**Arabidopsis thaliana At3g12640 – RNA binding (RRM/RBD/RNP motifs) family protein**

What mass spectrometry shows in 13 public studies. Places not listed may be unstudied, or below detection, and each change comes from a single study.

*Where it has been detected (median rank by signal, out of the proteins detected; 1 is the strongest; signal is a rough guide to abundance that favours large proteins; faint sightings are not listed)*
• mature pollen; no. 1700 of 3700 (1 study)
• seedling; no. 2400 of 5800 (3 studies, 1100 to 2500)
• whole plant; no. 3900 of 10000 (1 study)
• root; no. 4700 of 7100 (2 studies, 4600 to 4900)

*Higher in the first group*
• pNHP1 line vs wild type [leaves of 28-day-old Arabidopsis thaliana plants]: 2-fold (n=3)
• pNHP2 line vs wild type [leaves of 28-day-old Arabidopsis thaliana plants]: 2.1-fold (n=3)
• 72 h white light vs 0 h (etiolated) [whole seedlings of Arabidopsis thaliana Col-0 grown 3 days in the dark]: 4.9-fold (n=3)

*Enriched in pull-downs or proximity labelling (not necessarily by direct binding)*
• MKK2-TurboID pull-down vs TurboID alone [streptavidin-enriched biotinylated proteins from aerial parts of estradiol-induced transgenic Arabidopsis thaliana plants]: quantified only in MKK2-TurboID (n=3)
• GBPL3-TurboID-3HA pull-down vs wild-type control pull-down [streptavidin pull-downs from biotin-treated 7-day-old Arabidopsis thaliana seedlings]: quantified only in GBPL3 bait (n=2)
• ACINUS-TurboID vs TurboID-YFP control [streptavidin pull-downs from 10-day-old Arabidopsis thaliana seedlings]: 120-fold (n=3)
• ACINUSΔRSB-TurboID vs TurboID-YFP control [streptavidin pull-downs from 10-day-old Arabidopsis thaliana seedlings]: 20-fold (n=3)
• PININ-TurboID vs TurboID-YFP control [streptavidin pull-downs from 10-day-old Arabidopsis thaliana seedlings]: 50-fold (n=3)
• SR45-TurboID vs TurboID-YFP control [streptavidin pull-downs from 10-day-old Arabidopsis thaliana seedlings]: 28-fold (n=3)
• ACINUS ΔRSB-TurboID pull-down vs YFP-TurboID control [streptavidin pull-downs from biotin-treated Arabidopsis thaliana seedlings expressing TurboID fusions]: 12-fold (n=3)
• RSB-TurboID pull-down vs YFP-TurboID control [streptavidin pull-downs from biotin-treated Arabidopsis thaliana seedlings expressing TurboID fusions]: 41-fold (n=3)